== Danio rerio rnf123 (E3 ubiquitin-protein ligase RNF123) [A0A8M3AUY0] ==

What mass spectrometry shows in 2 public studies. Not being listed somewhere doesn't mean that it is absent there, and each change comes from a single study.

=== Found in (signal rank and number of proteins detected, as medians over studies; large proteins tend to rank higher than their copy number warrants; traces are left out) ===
  larval trunk: no. 3500 of 6800 (1 study)

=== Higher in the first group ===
  zebrafish PAC2 embryonic cell line cultured cells | day 28 (late stationary phase) vs day 4 (early exponential phase) | 2.4x (n=3)
  zebrafish PAC2 embryonic cell line cultured cells | day 18 (early stationary phase) vs day 7 (mid-exponential phase) | 1.8x (n=3)